## acsl3 (LOC100036652 protein), Xenopus tropicalis

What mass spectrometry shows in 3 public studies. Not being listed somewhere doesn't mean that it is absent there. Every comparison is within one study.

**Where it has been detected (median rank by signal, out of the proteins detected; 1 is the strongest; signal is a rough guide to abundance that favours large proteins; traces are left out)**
• stratum corneum; #120 of 290 (1 study)
• toe tip with claw; #440 of 2100 (1 study)
• embryo; #930 of 1900 (1 study)

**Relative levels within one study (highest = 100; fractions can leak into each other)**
• toe tip with claw 100, toe tip 5, back skin 2

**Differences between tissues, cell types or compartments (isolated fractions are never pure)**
• clawed inner toe tips vs back skin — Xenopus tropicalis — 46-fold higher (n=3)